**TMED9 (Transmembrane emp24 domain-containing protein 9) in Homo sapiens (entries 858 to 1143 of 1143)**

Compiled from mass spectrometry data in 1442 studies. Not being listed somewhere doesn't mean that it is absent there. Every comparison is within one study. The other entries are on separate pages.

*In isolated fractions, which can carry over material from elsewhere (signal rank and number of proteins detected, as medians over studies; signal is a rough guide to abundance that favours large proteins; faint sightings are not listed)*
* virions (Zaire ebolavirus with Homo sapiens) — #290 of 3300 (1 study)
* umbilical vein endothelial cells, mitochondria (Homo sapiens with Acinetobacter baumannii) — #260 of 2600 (1 study)
* SUM159PT cells, lipid droplets — #130 of 620 (1 study)
* U2OS cells, mitochondria-enriched membranes — #320 of 3900 (1 study)
* trophectoderm stem cells, nanovesicles — #230 of 2100 (1 study)
* K562 cells, mitochondria insoluble fraction — #270 of 2700 (1 study)
* MCF7 cells, membrane and organelle fraction — #220 of 1800 (1 study)
* THP-1 macrophages, lipid droplets — #210 of 1600 (1 study)
* HEK293T cells, mitochondria — #280 of 2800 (2 studies)
* U2OS cells, nucleus — #300 of 3100 (1 study)
* skin, amyloid fibril extract — #230 of 1900 (1 study)
* MDA-MB-231 cells, membranes — #370 of 4300 (1 study)
* myeloma cell lines, cell surface — #160 of 850 (1 study)
* BEAS-2B cells, cytoplasm — #360 of 3800 (1 study)
* retinal pigment epithelium, mitochondria-enriched fraction — #380 of 4100 (1 study)
* dermal fibroblasts, extracellular matrix — #220 of 1400 (1 study)
* NGP cells, plasma membrane — #450 of 5500 (1 study)
* fibroblasts, organelles — #510 of 6700 (1 study)
* K562 cells, mitochondria — #350 of 3100 (1 study)
* MCF10A cells, extracellular vesicles — #200 of 1000 (1 study)
* 16HBE14o- cells, microvesicles (Homo sapiens with Mycobacteroides abscessus) — #430 of 4500 (1 study)
* fibroblasts, organelles (Homo sapiens with Murine respirovirus) — #520 of 6700 (1 study)
* glomerulus, cellular fraction — #310 of 2300 (1 study)
* DOK cells, migrasomes — #310 of 2300 (1 study)
* MOLM-13 cells, mitochondria — #310 of 2100 (1 study)
* NCCIT cells, membranes — #390 of 3400 (1 study)
* blood plasma, extracellular vesicles — #350 of 2700 (2 studies, 190 to 510)
* Kelly cells, plasma membrane — #410 of 3400 (1 study)
* kidney tubulointerstitium, cellular fraction — #320 of 2000 (1 study)
* HEK293 cells, exported nanoparticle-condensate complexes — #360 of 2500 (1 study)
* HEK293T cells, microsomes — #580 of 6400 (1 study)
* foreskin fibroblasts, cytoplasm — #560 of 5900 (1 study)
* iPSC-derived cardiac fibroblast matrix, decellularized extracellular matrix — #560 of 5700 (1 study)
* BJ fibroblasts, protein aggregates — #290 of 1500 (1 study)
* HF-TERT fibroblasts, cell surface (Homo sapiens with human cytomegalovirus) — #320 of 1700 (1 study)
* MCF7 cells, nucleus — #250 of 980 (1 study)
* L363 cells, cell surface — #430 of 3000 (1 study)
* ascites, extracellular vesicles — #440 of 2900 (1 study)
* RPMI 8226 cells, cell surface — #440 of 2900 (2 studies)
* HEK293T cells, gel filtration complex fractions — #320 of 1500 (1 study)
* vascular smooth muscle cells, extracellular vesicles — #530 of 3900 (1 study)
* apoptotic bodies, extracellular vesicles — #410 of 2200 (1 study)
* SK-BR-3 cells, membranes — #440 of 2500 (1 study)
* plasma cells, cell surface — #530 of 3500 (1 study)
* MIA PaCa-2 cells, membranes — #430 of 2300 (1 study)
* fetal cortex cerebroids, insoluble extracellular matrix fraction — #460 of 2500 (1 study)
* carotid atherosclerotic plaque, extracellular vesicles — #300 of 1100 (1 study)
* adipocytes, mitochondria — #420 of 2000 (1 study)
* SH-SY5Y cells, cell surface — #450 of 2300 (1 study)
* HEK293 cells, soluble fraction — #610 of 4200 (1 study)
* Ewing sarcoma xenograft tumors, plasma membrane (Homo sapiens with Mus musculus) — #400 of 1800 (1 study)
* AMO-1 cells, cell surface — #540 of 3300 (3 studies, 470 to 850)
* foreskin fibroblasts, nucleus — #650 of 4500 (1 study)
* SEM cells, cell surface — #470 of 2400 (1 study)
* brain microvascular endothelial cells, extracellular vesicles — #530 of 2900 (1 study)
* SUP-B15 cells, cell surface — #490 of 2300 (1 study)
* LAPC-4 cells, extracellular vesicles — #760 of 5600 (1 study)
* liver, microsomes — #650 of 3800 (1 study)
* HEK293T cells, extracellular vesicles — #630 of 3400 (2 studies, 340 to 920)
* HCT116 cells, mitochondria — #570 of 2700 (1 study)
* HIPEC cells, extracellular vesicles (Homo sapiens with Human betaherpesvirus 5) — #520 of 2300 (1 study)
* HCT116 cells, membranes — #610 of 3100 (2 studies, 540 to 690)
* HEK293 cells, mitochondria — #650 of 3400 (5 studies, 280 to 1100)
* EBV B lymphoblastoid cells, cell surface — #610 of 2700 (1 study)
* virions (Human betaherpesvirus 5 with Homo sapiens) — #560 of 2300 (2 studies, 360 to 760)
* TOM-1 cells, cell surface — #570 of 2300 (1 study)
* HAP1 cells, mitochondria — #630 of 2700 (1 study)
* fetal cortex cerebroids, soluble ECM fraction — #660 of 2800 (1 study)
* LNCaP cells, extracellular vesicles — #770 of 3800 (1 study)
* colorectal cancer organoids, culture medium — #770 of 3700 (1 study)
* retina, RIPA buffer extract — #850 of 4600 (1 study)
* HEK293 cells, nucleoplasm — #770 of 3700 (2 studies, 560 to 980)
* C91/PL cells, virions (Homo sapiens with Human T-lymphotropic virus 1) — #580 of 2100 (1 study)
* PC-3 cells, membranes — #870 of 4600 (1 study)
* trophectoderm stem cells, extracellular vesicles — #610 of 2300 (1 study)
* kidney organoids, cellular fraction — #830 of 4100 (1 study)
* MM.1S cells, cell surface — #700 of 2900 (1 study)
* iPSC-derived astrocytes, extracellular vesicles (Homo sapiens with JC polyomavirus) — #800 of 3600 (1 study)
* lung, soluble fraction — #640 of 2300 (1 study)
* BEAS-2B cells, nucleus — #800 of 3600 (1 study)
* HIPEC cells, extracellular vesicles — #640 of 2200 (1 study)
* U2OS cells, microtubule-enriched residue — #750 of 2800 (1 study)
* kidney organoids, extracellular matrix — #850 of 3500 (1 study)
* brain white matter, myelin — #970 of 4600 (1 study)
* U2OS cells, chromatin — #960 of 4400 (2 studies, 880 to 1000)
* RS4;11 cells, cell surface — #760 of 2600 (1 study)
* iPSC-derived cortical neurons, insoluble fraction — #870 of 3200 (1 study)
* HEK293T cells, lysosomes — #810 of 2700 (1 study)
* K562 cells, lysosomes — #940 of 3700 (1 study)
* iPSC-derived astrocytes, extracellular vesicles — #940 of 3600 (1 study)
* RPE1 cells, chromatin — #1100 of 4600 (1 study)
* N/TERT keratinocytes, cell surface — #840 of 2800 (1 study)
* MDA-MB-231 cells, cytosol — #1000 of 4200 (1 study)
* HEK293F cells, nucleus — #1200 of 5100 (1 study)
* fibroblasts, nucleus (Homo sapiens with Murine respirovirus) — #1400 of 6600 (1 study)
* cerebral cortex, microvessels — #1300 of 6100 (1 study)
* fibroblasts, nucleus — #1400 of 6600 (1 study)
* liver, low-speed pellet — #1100 of 3600 (1 study)
* HEK293F cells, cytoplasm — #1400 of 5700 (1 study)
* BLaER1 cells, chromatin — #1300 of 4800 (1 study)
* engineered vascular tissue, ECM-enriched extract (guanidine) — #1900 of 7800 (1 study)

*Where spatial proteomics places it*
* endoplasmic reticulum — MRC-5 cells, fibroblasts, THP-1 cells

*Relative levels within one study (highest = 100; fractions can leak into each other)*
* SUM185PE cells 100, HCC2157 cells 83, HCC1937 cells 81, MDA-MB-453 cells 70, down to HCC1599 cells 46
* foreskin fibroblasts 100, embryonic stem cells 57, embryoid bodies 52
* SUP-B15 cells cell surface 100, SEM cells cell surface 84, TOM-1 cells cell surface 74, BV-173 cells cell surface 52, down to BEL-1 cells cell surface 12
* HL-60 cells 100, ME-1 cells 82, ML-2 cells 79, MM1 cells 72, down to HEL92.1.7 cells 26
* SU.86.86 cells 100, KYSE-270 cells 57, TT cells 53, COR-L24 cells 43
* foreskin fibroblasts 100, 2102Ep cells 65, embryonic stem cells 48
* PNT2 cells membranes 100, Caco-2 cells membranes 70, SK-BR-3 cells membranes 32
* fractions of trophectoderm stem cells: nanovesicles 100, extracellular vesicles 36, whole 25
* SK-N-AS cells 100, HEK293T cells 71, Jurkat cells 50, CAL-33 cells 48
* HuH-6 cells 100, HepG2 cells 75, Huh7 cells 60, SNU-182 cells 56, down to HuH-1 cells 25
* MCF7 cells 100, LPS141 cells 75, BLM cells 67, A431 cells 65, down to Jurkat cells 32
* SW1990 cells 100, HPAC cells 50, PANC-1 cells 40, AsPC-1 cells 31, down to MIA PaCa-2 cells 19
* Huh-6 cells 100, HepG2 cells 74, Huh7 cells 60, SNU-182 cells 56, down to HuH-1 cells 25
* OVSAHO cells 100, CaOV3 cells 76, JHOC-5 cells 63, SK-OV-3 cells 58, down to ES-2 cells 32
* NOMO-1 cells 100, MOLM-16 cells 55, K562 cells 45
* MCF10A cells 100, BT-549 cells 62, MDA-MB-231 cells 46
* fractions of HEK293T cells: REEP5-positive ER membrane vesicles 100, microsomes 18, whole 5
* fractions of HEK293T cells: SEC61b-positive ER membrane vesicles 100, microsomes 24, whole 8
* fractions of MDA-MB-231 cells: motile vesicles 100, large extracellular vesicles 70, blebbisomes 48, small extracellular vesicles 11

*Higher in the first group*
* 6 Gy irradiation (48 h) vs untreated, in PBRM1 knockout cells [human 1BR3-hTERT immortalized fibroblasts]: 1.4x (n=2)
* PeS-9 (4 µM, 48 h) vs DMSO vehicle [human 22Rv1 prostate cancer cells]: 1.8x (n=3)
* Crohn's disease affected area vs control [ascending colon biopsies from pediatric patients]: 1.9x (n=32)
* ulcerative colitis affected area vs control [ascending colon biopsies from pediatric patients]: 1.9x (n=30)
* osteogenic induction for 14 days vs growth medium (day 0), mock control cells [human ASC/TERT1 adipose-derived mesenchymal stem cells carrying an empty vector]: 1.7x (n=3)
* ARDS vs healthy control [sorted CD14++CD16- classical blood monocytes of adults]: 2.4x (n=4)
* adipogenic differentiation (14 days) vs undifferentiated [human bone marrow-derived mesenchymal stromal cells expanded in culture]: 1.6x (n=5)
* 50 µM morphine (24 h) vs untreated [extracellular vesicles released by primary human brain microvascular endothelial cells grown in culture]: 1.6x (n=3)
* triple-negative breast tumor vs matched adjacent non-tumor tissue [surgically resected breast tissue from patients with triple-negative breast cancer]: 1.8x (n=9)
* 96 h after BCR stimulation vs before stimulation [primary chronic lymphocytic leukemia B cells from peripheral blood of patients, cultured ex vivo]: 1.6x (n=6)
* cortical organoids (BrainPhys medium) vs undifferentiated iPSCs [10-week cortical organoids differentiated from human induced pluripotent stem cells vs human induced pluripotent stem cells (UCLiOO017-A-1 line)]: 2x (n=3)
* STM METTL3 inhibitor vs DMSO [cultured human cells]: 1.3x (n=4)
* Barrett's esophagus vs normal esophagus [esophageal biopsies from humans]: 1.8x (n=5)
* 5 µM FRB44 vs untreated [patient-derived GNS166 glioma stem cells cultured as adherent neural stem cell cultures]: 1.7x (n=4)
* 5 µM FRB56 vs untreated [patient-derived GNS166 glioma stem cells cultured as adherent neural stem cell cultures]: 1.6x (n=4)
* USP18 knockout vs wild type, both treated with IFN [human HAP1 cells]: 1.6x (n=3)
* IFNα2a vs untreated, in USP18 knockout [human HAP1 cells]: 1.6x (n=3)
* E326K GCase overexpression vs empty vector [human Flp-In T-REx HEK293 cells inducibly expressing V5-FLAG-tagged GCase or empty vector]: 1.7x (n=2)
* chronic heat stress 39 °C for 4 days vs 37 °C, Hsp90α knockout [human HEK293T cells]: 1.6x (n=3)
* MG132 vs DMSO in complete medium [human HEK293T cells]: 2.3x (n=4)
* MG132 vs DMSO in cysteine-free medium [human HEK293T cells]: 2x (n=4)
* day 12 of hepatogenic differentiation vs day 0 undifferentiated [human induced pluripotent stem cells undergoing hepatogenic differentiation]: 2.9x (n=4)
* day 12 of HC3X differentiation vs day 0 undifferentiated [human induced pluripotent stem cells undergoing hepatogenic differentiation]: 3.3x (n=4)
* day 20 of HC3X differentiation vs day 0 undifferentiated [human induced pluripotent stem cells undergoing hepatogenic differentiation]: 2.5x (n=4)
* vaccinia virus infection (18 h) vs mock [human HFFF-TERT fibroblasts, cell-surface glycoprotein enrichment]: 1.9x (n=2)
* RSL3 vs vehicle (DMSO) [human HT-1080 fibrosarcoma cells]: 1.5x (n=3)
* day 7 vs day 0 of differentiation [human imBMEP-A immortalized bone marrow erythroid progenitor cells]: 1.5x (n=8)
* replicative senescent vs proliferative, both ATP-supplemented [NP-40-insoluble fraction of human IMR90 lung fibroblasts]: 1.7x (n=4)
* Inflachromene (5 days) vs untreated [proliferative early-passage human IMR90 lung fibroblasts]: 1.6x (n=3)
* day 1 vs day 0 of neuronal differentiation [H9 human embryonic stem cells differentiating into induced neurons by NGN2 induction]: 1.6x (n=2)
* day 2 vs day 0 of neuronal differentiation [H9 human embryonic stem cells differentiating into induced neurons by NGN2 induction]: 1.5x (n=2)
* day 6 vs day 0 of neuronal differentiation [H9 human embryonic stem cells differentiating into induced neurons by NGN2 induction]: 1.4x (n=2)
* ATG12 knockout vs wild type [day-12 induced neurons derived from human H9 embryonic stem cells]: 1.4x (n=3)
* aneurysm tissue without thrombus vs control aorta [infrarenal abdominal aorta tissue from human adults]: 1.7x (n=5)
* JC polyomavirus infection (day 28) vs mock infection [small extracellular vesicles from the supernatant of human iPSC-derived astrocytes]: 1.8x (n=4)
* iPSC-derived endothelial cells (day 21) vs undifferentiated iPSCs [human iPSC-derived endothelial cells vs human induced pluripotent stem cells]: 2.4x (n=3)
* day 17 of differentiation vs day 0 [human induced pluripotent stem cells differentiated into keratinocytes in culture]: 2.3x (n=5)
* day 4 of differentiation vs day 0 iPSCs [human Ff-I01 iPSCs differentiated into hepatocyte-like cells in 2D culture]: 2.5x (n=2)
* day 7 of differentiation vs day 0 iPSCs [human Ff-I01 iPSCs differentiated into hepatocyte-like cells in 2D culture]: 2.7x (n=3)
* day 9 of differentiation vs day 0 iPSCs [human Ff-I01 iPSCs differentiated into hepatocyte-like cells in 2D culture]: 2.2x (n=3)
* day 11 of differentiation vs day 0 iPSCs [human Ff-I01 iPSCs differentiated into hepatocyte-like cells in 2D culture]: 2.9x (n=3); this study has 3 more such comparisons
* activation for 18 h vs unstimulated [human Jurkat T cells]: 1.6x (n=3)
* ATP6V1E1 knockdown vs non-targeting control [lysosomes isolated by Lyso-IP from human K562 CRISPRi cells (total lysosomal extract)]: 1.8x (n=3)
* imatinib-resistant ImR vs parental K562, both drug-free [human K562 chronic myeloid leukemia cells and their imatinib-resistant derivative ImR]: 1.3x (n=4)
* chromophobe renal cell carcinoma tumour vs adjacent healthy kidney tissue [adjacent non-tumour kidney tissue from patients with chromophobe renal cell carcinoma]: 1.7x (n=10)
* differentiation day 3 (72 h) vs proliferating myoblasts (day -1) [immortalized human KM155C25 skeletal muscle satellite cells]: 1.3x (n=3)
* differentiation day 4 (96 h) vs proliferating myoblasts (day -1) [immortalized human KM155C25 skeletal muscle satellite cells]: 1.5x (n=3)
* 10 nM R1881 vs ethanol vehicle [human LNCaP cells grown in charcoal-stripped serum medium]: 1.9x (n=3)
* compound T (48 h) vs DMSO [human LNCaP cells]: 1.7x (n=3)
* CL1-5 cell line vs CL1-0 cell line [membrane proteins from human lung adenocarcinoma cell lines]: 1.7x (n=3)
* palbociclib (7 days) vs DMSO, in serum-containing medium [human MDA-MB-231 breast cancer cells]: 1.5x (n=2)
* palbociclib (7 days) vs DMSO, serum-free medium for the last 24 h [human MDA-MB-231 breast cancer cells]: 1.6x (n=3)
* COX4I1 sgRNA vs control sgRNA [mitochondria isolated from human MOLM-13 Cas9-expressing leukemia cells]: 1.3x (n=3)
* day 59 duct-like organoids vs day 13 pancreatic progenitors [pancreatic cells differentiated in vitro from human embryonic stem cell line HUES8]: 1.7x (n=3)
* 5 uM brequinar (7 days) vs DMSO [human PaTu-8902 pancreatic cancer cells]: 1.4x (n=3)
* 5 uM brequinar (24 h) vs DMSO [human PaTu-8988T pancreatic cancer cells]: 1.3x (n=3)
* day 18 vs day 0 of neuronal induction, 3D culture [human ReNcell neural stem cells differentiated into neurons]: 1.4x (n=2)
* 10 µM TBBPA vs DMSO (8 days) [in vitro differentiated human SGBS adipocytes]: 1.6x (n=4)
* differentiated vs undifferentiated, wild type [human SH-SY5Y neuroblastoma cells]: 1.5x (n=3)
* retinoic acid in 10% FBS for 6 days vs undifferentiated [human SH-SY5Y neuroblastoma cells]: 2.4x (n=3)
* retinoic acid then retinoic acid plus TPA in 10% FBS for 6 days vs undifferentiated [human SH-SY5Y neuroblastoma cells]: 2.1x (n=3)
* 2 days after wounding vs 1 day after wounding [full-thickness skin biopsies from leg wounds of healthy older adults]: 1.6x (n=14)
* 7 days after wounding vs 1 day after wounding [full-thickness skin biopsies from leg wounds of healthy older adults]: 1.6x (n=14)
* FB23-2 (8 µM, 24 h) vs DMSO [patient-derived SU-DIPGXIII diffuse midline glioma cells]: 4x (n=3)
* hypoxia vs normoxia, both at pH 7.4 [human SW1222 colorectal cancer cells]: 1.6x (n=3)
* hypoxia vs normoxia, both at pH 6.4 [human SW1222 colorectal cancer cells]: 1.6x (n=3)
* Semliki Forest virus infection vs mock [human THP-1 cells]: 1.9x (n=4)
* PMA-differentiated M0 macrophages vs undifferentiated THP-1 monocytes [PMA-differentiated human THP-1 macrophages vs human THP-1 cells]: 1.6x (n=3)
* DON vs untreated [human U937 promonocytic cells]: 1.4x (n=3)
* DON plus prostratin vs untreated [human U937 promonocytic cells]: 1.4x (n=3)
* 1 nM R1881 for 28 h vs DMSO [human VCaP prostate cancer cells after 2 days in hormone-deprived medium]: 1.7x (n=3)
* etoposide-resistant WERI-ETOR vs parental WERI-RB1 [human WERI-RB1 retinoblastoma cells]: 2.3x (n=5)

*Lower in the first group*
* BT-549 triple-negative breast cancer cells vs non-tumorigenic MCF-10A cells [human BT-549 breast cancer cells vs human MCF-10A breast epithelial cells]: 1.6x (n=9)
* neoplastic parenchyma vs histologically healthy acinar parenchyma [microdissected parenchymal regions of pancreas from pancreatic ductal adenocarcinoma patients]: 1.7x (n=9)
* CSC-enriched spheroids in serum-free 3D culture vs adherent parental cells in serum-containing medium [human HCT116 colorectal cancer cells]: 1.9x (n=3)
* 25 µM mitragynine (24 h) vs DMSO vehicle [human HT-29 colorectal adenocarcinoma cells]: 1.6x (n=5)
* iPSC 201B7 vs parental dermal fibroblasts [human induced pluripotent stem cells 201B7 vs human dermal fibroblasts HDF1388 in culture]: 2.1x (n=3)
* chronic BRAF-inhibitor resistant vs parental, both DMSO-treated [human K029A melanoma cells]: 1.9x (n=3)
* co-culture with neural progenitor cells vs spheroids alone [human MCF-7 breast cancer cells FACS-sorted from 3D spheroids]: 2.6x (n=4)
* MDA-MB-231 triple-negative breast cancer cells vs non-tumorigenic MCF-10A cells [human MDA-MB-231 breast cancer cells vs human MCF-10A breast epithelial cells]: 2.2x (n=9)
* pomalidomide (24 h) vs DMSO [human MM.1S multiple myeloma cells]: 1.6x (n=2)
* pancreatoblastoma vs normal [formalin-fixed paraffin-embedded pancreas tissue from people]: 2x (n=9)
* pancreatic ductal adenocarcinoma vs normal [formalin-fixed paraffin-embedded pancreas tissue from people]: 2.6x (n=9)
* doxycycline-induced EWSR1-FLI1 knockdown vs untreated [human RD-ES Ewing sarcoma cells with doxycycline-inducible EWSR1-FLI1 shRNA]: 1.9x (n=3)
* 48 h after enzymatic dissociation vs undissociated monolayer [human induced pluripotent stem cell-derived retinal pigment epithelium monolayers]: 1.3x (n=3)
* 10 µM TCBPS vs DMSO (8 days) [in vitro differentiated human SGBS adipocytes]: 1.5x (n=4)
* H2O2 (60 min) vs untreated [chromatin fraction of human U2OS cells]: 1.5x (n=4)

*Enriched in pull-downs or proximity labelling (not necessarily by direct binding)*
* HA-calnexin pull-down vs HA tag alone, mock-infected [anti-HA pull-downs from human A549 cells constitutively expressing HA-tagged proteins]: quantified only in CNX mock (n=4)
* calnexin-HA pull-down vs untagged-cell pull-down, mock-infected [anti-HA pull-downs of ER-enriched post-mitochondrial fractions from human A549 cells]: 3.1x (n=6)
* biotin-labelled surface pull-down vs no-biotin control [surface-biotinylated proteins from immortalized human astrocyte cell line]: quantified only in Astro biotin (n=3)
* RP11-433J24.5 microprotein pull-down vs FLAG control [anti-FLAG pull-downs from human cells expressing FLAG-tagged constructs]: 2.4x (n=3)
* TurboID-KCNK3 pull-down vs YFP or empty-vector control [streptavidin pull-downs of biotinylated proteins from human cells expressing TurboID constructs]: 3.7x (n=4)
* APEX-KCNK3 pull-down vs YFP or empty-vector control [streptavidin pull-downs of biotinylated proteins from human cells expressing APEX constructs]: 9.2x (n=3)
* TXNDC15-GFP pull-down vs control IP [GFP pull-downs from human cultured epithelial cells]: quantified only in TXNDC15-GFP IP (n=2)
* anti-RBPMS pull-down vs IgG control [immunoprecipitates from human embryonic stem cells]: quantified only in RBPMS IP (n=3)
* mEGFP-STXBP5 VAMP-like domain pull-down vs mEGFP alone [GFP-nanobody pull-downs from human endothelial cells expressing mEGFP-tagged proteins]: 4.2x (n=3)
* x-alk-TA probe with UV vs without UV [neutravidin pull-downs of clicked probe-labeled proteins from human epithelial cancer cells]: 19x (n=4)
* V5-MOSPD2 pull-down vs untagged control pull-down [anti-V5 nanobody pull-downs from Toxoplasma gondii ME49-infected human foreskin fibroblasts]: quantified only in V5-MOSPD2 bait (n=2)
* CD47 pull-down vs control vector [anti-HA pull-downs from human glioblastoma cells]: 2.5x (n=3)
* GFP-Arx1 pull-down vs untagged control [anti-GFP pull-downs from human HCT116 cells]: 10x (n=3)
* GFP-FIP200 pull-down vs GFP alone, EBSS starvation for 2 h [GFP-Trap pull-downs from doxycycline-induced human Flp-In T-REx 293 cells]: 2.3x (n=3)
* FAME immunoprecipitation vs negative control immunoprecipitation [immunoprecipitates from human HEK293 cells expressing mouse FAME]: 2.7x (n=6)
* SLC6A8 wild-type pull-down vs GFP alone [Strep-Tactin pull-downs from human HEK293 Jump-In cells expressing Strep-HA tagged bait]: 13x (n=2)
* ALFA-calnexin pull-down vs empty vector pull-down [anti-ALFA pull-downs from human HEK293T CNX knockout cells]: quantified only in ALFA-CNX (n=3)
* TMEM192-3xHA vs TMEM192-2xFLAG IP, in parental cells [lysosome immunoprecipitations from human 293T cells expressing tagged TMEM192]: 4.7x (n=4)
* TMEM192-3xHA vs TMEM192-2xFLAG IP, in TECPR2 mutant cells [lysosome immunoprecipitations from human 293T cells expressing tagged TMEM192]: 3.8x (n=4)
* 3xFLAG-DIDO2 pull-down vs empty vector [anti-FLAG pull-downs from human HEK293T cells transiently transfected with 3xFLAG constructs]: 2.3x (n=3)
* 3xFLAG-DIDO3 pull-down vs empty vector [anti-FLAG pull-downs from human HEK293T cells transiently transfected with 3xFLAG constructs]: 2.1x (n=3)
* nucleosome pull-down vs empty beads [streptavidin-bead pull-downs from human HEK293T cell lysate]: 14x (n=3)
* chromatosome (unmodified H1.2) pull-down vs empty beads [streptavidin-bead pull-downs from human HEK293T cell lysate]: 13x (n=3)
* GPER1-APEX2 proximity labelling vs APEX2-NES control [streptavidin pull-downs of biotinylated proteins from human HEK293T cells transiently expressing APEX2 fusion proteins]: 23x (n=3)
* GPER1-APEX2 with estradiol vs APEX2-NES control [streptavidin pull-downs of biotinylated proteins from human HEK293T cells transiently expressing APEX2 fusion proteins]: 32x (n=3)
* PLD3-FLAG pull-down vs untagged PLD3 control [anti-FLAG pull-downs from human HEK293T cells co-expressing PLD3 and FICD]: 13x (n=3)
* FICD-FLAG pull-down vs untagged FICD control [anti-FLAG pull-downs from human HEK293T cells co-expressing FICD and PLD3]: 2.2x (n=3)
* EMC1-myc (Bpa variants) pull-down vs empty vector control [anti-myc pull-downs from human HEK293T cells]: 2.8x (n=4)
* MCP-BEL1-VP16x2 pull-down vs unfused MCP pull-down [anti-FLAG pull-downs from human HEK293T cells expressing dCas9 and a CXCR4-targeting gRNA]: quantified only in BEL1-VP16x2 (n=4)
* MCP-VP16x2-BEL1 pull-down vs unfused MCP pull-down [anti-FLAG pull-downs from human HEK293T cells expressing dCas9 and a CXCR4-targeting gRNA]: quantified only in VP16x2-BEL1 (n=4)
* MCP-VIRF2-ICP4-11-MLLx3 pull-down vs unfused MCP pull-down [anti-FLAG pull-downs from human HEK293T cells expressing dCas9 and a CXCR4-targeting gRNA]: quantified only in VIRF2-ICP4-MLLx3 (n=4)
* PRICKLE2 miniTurboID vs miniTurboID alone [streptavidin pull-downs of biotinylated proteins from human HEK293 T-REx cells expressing miniTurboID-V5]: 3.1x (n=5)
* mEGFP-SEC22B pull-down vs mEGFP alone pull-down [GFP-Trap pull-downs from lentivirally transduced human HUVECs]: 13x (n=3)
* GFP-TSPN6 pull-down vs GFP alone [anti-GFP pull-downs from human MCF-7 cells overexpressing GFP-tagged proteins vs anti-GFP pull-downs from human MCF-7 cells overexpressing GFP]: 3.9x (n=4)
* 673A-Ald probe pull-down vs DMSO no-probe control [streptavidin pull-downs from human cells with doxycycline-induced NRAS Q61R expression after 14 days of senescence induction]: 3.5x (n=4)
* OB-b3 probe (1 µM) vs null probe (20 µM) [biotin-azide Neutravidin pull-downs of photo-crosslinked probe-labelled proteins from human SJSA-1 cells]: 2.3x (n=4)
* PP-2 probe (5 µM) vs null probe (20 µM) [biotin-azide Neutravidin pull-downs of photo-crosslinked probe-labelled proteins from human SJSA-1 cells]: 4.8x (n=4)
* probe PP-2 vs parent compound without probe [biotin-neutravidin enrichments of photo-crosslinked, clicked proteins from human SJSA-1 osteosarcoma cells]: quantified only in probe (n=4)
* NS2A BioID vs negative control [BioID proximity-labelled proteins from human T-REx HEK293 cells]: 6.7x (n=3)
* biotin-labelled surface pull-down vs no-biotin control [surface-biotinylated proteins from human U-87 MG glioblastoma cells]: quantified only in U87 biotin (n=3)

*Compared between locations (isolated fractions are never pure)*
* late vs early endosomes, infected without amphotericin B [Homo sapiens A549 cells]: 2.8x lower (n=3)
* primary adipocytes vs stromal vascular fraction [Homo sapiens]: 1.7x lower (n=7)
* blood outgrowth endothelial cells vs umbilical vein endothelial cells, both untreated [Homo sapiens]: 1.5x higher (n=3)
* density fraction 4 (endo-lysosomal-enriched EVs) vs fraction 1 (plasma membrane-enriched EVs) [extracellular vesicles isolated by density gradient from postmortem brain tissue of individuals with Alzheimer's disease]: 2.6x higher (n=8)
* density fraction 7 (mitochondria-enriched EVs) vs fraction 4 (endo-lysosomal-enriched EVs) [extracellular vesicles isolated by density gradient from postmortem brain tissue of individuals with Alzheimer's disease]: 1.8x higher (n=8)
* density fraction 8 vs fraction 1 [extracellular vesicles isolated by density gradient from postmortem brain tissue of individuals with Alzheimer's disease]: 2.9x higher (n=5)
* cancer-associated fibroblasts vs cancer cell lines [Homo sapiens]: 2x higher (n=3)
* membrane/organelle fraction vs cytosol, resting cells [Homo sapiens CD4+ T cells]: 4.8x higher (n=3)
* isolated cerebral vessels vs bulk cortical tissue [cortical brain tissue of healthy adult humans]: 3.3x higher (n=4)
* nucleus vs cytoplasm in mock-infected cells [Homo sapiens cultured cells]: 3.1x lower (n=4)
* embryonic stem cells vs foreskin fibroblasts [Homo sapiens]: 2.1x lower (n=3)
* fibroblasts vs embryonic stem cells [Homo sapiens]: 2x higher (n=3)
* fibroblastic foci vs IPF alveoli [laser-capture microdissected formalin-fixed lung tissue from humans]: 2.2x higher (n=12)
* fibroblasts vs iPSCs [Homo sapiens]: 1.4x higher (n=3)
* foreskin fibroblasts vs H9 embryonic stem cells [Homo sapiens]: 1.7x higher (n=3)
* foreskin fibroblasts vs HS980 embryonic stem cells [Homo sapiens]: 1.4x higher (n=3)
* red HAVOC partition vs bulk section [FFPE IDH-wild-type glioblastoma tissue sections]: 1.7x lower (n=3)
* HBMEC/ciB vs hCMEC/D3 plasma membrane [Homo sapiens plasma membrane]: 1.6x lower (n=3)
* immortalized HCMEC/D3 cells vs primary HBMVEC [Homo sapiens]: 1.7x lower (n=3)
* microsomes vs cell lysate [human HEK293T cells expressing cleavable epitope-tagged REEP5]: 3.7x higher (n=3)
* microsomes vs cell lysate [human HEK293T cells expressing cleavable epitope-tagged SEC61b]: 2.6x higher (n=3)
* HepG2 cells vs PH5CH hepatocytes [Homo sapiens]: 2.6x higher (n=3)
* HT-29 cells vs iPSCs [Homo sapiens]: 1.4x lower (n=3)
* Huh-7 Lunet hepatoma cells vs HEK293 cells [Homo sapiens]: 1.6x higher (n=4)
* hiPS cells vs HEK293 cells, both carrying inducible KRAB-dCas9 [Homo sapiens]: 3.2x higher (n=3)
* KURAMOCHI vs OVSAHO cells [Homo sapiens]: 3.2x lower (n=6)
* KURAMOCHI vs NIHOVCAR3 cells [Homo sapiens]: 1.6x lower (n=6)
* KURAMOCHI vs CAOV3 cells [Homo sapiens]: 2.4x lower (n=6)
* liver sinusoidal endothelial cells vs hepatocytes [Homo sapiens]: 2.8x lower (n=3)
* MCF-7 vs HEK293 cells [Homo sapiens]: 2x higher (n=3)
* MoVes vs small EVs [extracellular vesicles from human MDA-MB-231 breast cancer cells]: 8.8x higher (n=3)
* hSYN1::dTomato+ neurons vs SOX2::EGFP+ progenitors at day 40 [Homo sapiens]: 1.3x higher (n=3)
* islets vs exocrine tissue, non-pregnant [Homo sapiens]: 1.8x lower (n=6)
* stroma vs tumor epithelium [Homo sapiens]: 1.5x lower (n=15)
* RKO cells vs iPSCs [Homo sapiens]: 1.7x lower (n=3)
* SCC-25 cells vs HSC-6 cells [Homo sapiens]: 1.8x higher (n=3)
* skull vs pelvis [Homo sapiens]: 1.6x higher (n=15)
* whole adipose tissue vs stromal vascular fraction [Homo sapiens]: 1.6x lower (n=7)